== Calpastatin (CAST) in Macaca mulatta ==

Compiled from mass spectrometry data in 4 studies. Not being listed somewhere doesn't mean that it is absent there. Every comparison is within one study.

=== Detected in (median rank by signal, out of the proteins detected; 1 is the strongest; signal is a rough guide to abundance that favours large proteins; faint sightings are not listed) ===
• heart — #450 of 3300 (1 study)
• femoral artery — #580 of 3500 (1 study)
• aortic arch — #690 of 4800 (1 study)
• lung — #990 of 6200 (1 study)
• femoral vein — #740 of 3300 (1 study)
• duodenum — #990 of 5900 (1 study)
• skin of back — #950 of 5300 (1 study)
• cecum — #1100 of 6500 (1 study)
• uterus — #1400 of 4800 (1 study)
• seminal plasma — #850 of 1600 (1 study)
• stomach — #1800 of 6600 (1 study)

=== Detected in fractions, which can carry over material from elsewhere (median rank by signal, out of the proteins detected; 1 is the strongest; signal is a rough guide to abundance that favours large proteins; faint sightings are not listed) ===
• prefrontal cortex, heat-stable fraction — #77 of 1200 (1 study)

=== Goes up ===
• gestation day 110 vs day 85 [albumin-depleted amniotic fluid from pregnant rhesus macaques]: 4.5-fold (n=7)
• gestation day 135 vs day 85 [albumin-depleted amniotic fluid from pregnant rhesus macaques]: 2.6-fold (n=7)

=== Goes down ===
• gestation day 135 vs day 110 [albumin-depleted amniotic fluid from pregnant rhesus macaques]: 1.7-fold (n=7)